# Oryza sativa Os07g0150100 Os07g0150100 protein

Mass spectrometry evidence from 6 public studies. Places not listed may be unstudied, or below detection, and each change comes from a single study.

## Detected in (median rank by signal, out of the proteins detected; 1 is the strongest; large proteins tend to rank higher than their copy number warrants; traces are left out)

- shoot	no. 670 of 4300 (1 study)
- shoot (Oryza sativa with Rhizoctonia solani)	no. 750 of 4300 (1 study)
- leaf	no. 1400 of 7500 (3 studies, 620 to 1700)
- seedling	no. 1600 of 4200 (1 study)
- seed	no. 2100 of 6000 (1 study)

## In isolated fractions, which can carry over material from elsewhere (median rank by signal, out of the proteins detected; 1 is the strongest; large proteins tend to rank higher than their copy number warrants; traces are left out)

- shoot, extracellular vesicles	no. 57 of 3900 (1 study)
- shoot, extracellular vesicles (Oryza sativa with Rhizoctonia solani)	no. 100 of 3300 (1 study)
- leaf, plasma membrane	no. 120 of 2000 (1 study)
- etiolated seedling, plasma membrane	no. 140 of 1500 (1 study)

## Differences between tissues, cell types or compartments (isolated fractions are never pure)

- seed vs leaf [Oryza sativa]: 1.7x lower (n=3)